Mus musculus Anti-colorectal carcinoma light chain (Q7TS98)

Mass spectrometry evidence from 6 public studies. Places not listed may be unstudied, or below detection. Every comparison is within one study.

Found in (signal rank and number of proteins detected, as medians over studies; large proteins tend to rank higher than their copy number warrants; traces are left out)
  afferent mesenteric lymph: #170 of 330 (1 study)
  efferent mesenteric lymph: #200 of 350 (1 study)
  embryo: #1700 of 5700 (1 study)
  synovial fluid: #1000 of 2000 (1 study)
  prefrontal cortex: #2500 of 6200 (1 study)

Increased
  splenic CD23+ B cells from mice, purified and stimulated in vitro; TLR9 ligand added vs none, in wild-type B cells stimulated with anti-IgM and anti-CD40: 1.6-fold (n=4)
  splenic CD23+ B cells from mice, purified and stimulated in vitro; TLR9 ligand added vs none, in Rock1 knockout B cells stimulated with anti-IgM and anti-CD40: 1.7-fold (n=4)

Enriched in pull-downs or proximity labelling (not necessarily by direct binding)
  immunoprecipitates from wild-type E16.5 foetal testes of mice; anti-TPR IP vs control rabbit serum IP: 2.5-fold (n=3)